**Danio rerio gmfb Glia maturation factor**

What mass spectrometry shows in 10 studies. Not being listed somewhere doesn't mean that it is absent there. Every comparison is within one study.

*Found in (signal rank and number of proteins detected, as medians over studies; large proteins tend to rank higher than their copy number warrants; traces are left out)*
- endothelial cells — #230 of 2000 (1 study)
- eye — #620 of 2700 (1 study)
- tectum and habenula — #340 of 720 (1 study)
- larval trunk — #1000 of 5700 (1 study)
- embryo — #850 of 2700 (2 studies, 770 to 930)
- telencephalon — #460 of 700 (1 study)
- atrium — #1400 of 5300 (1 study)
- liver — #1500 of 5200 (1 study)
- ventricle — #1600 of 5000 (1 study)
- sperm — #2600 of 4700 (1 study)
- PAC2 cells — #4000 of 6400 (1 study)

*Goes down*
- day 18 (early stationary phase) vs day 7 (mid-exponential phase), in zebrafish PAC2 embryonic cell line cultured cells: 1.8-fold (n=3)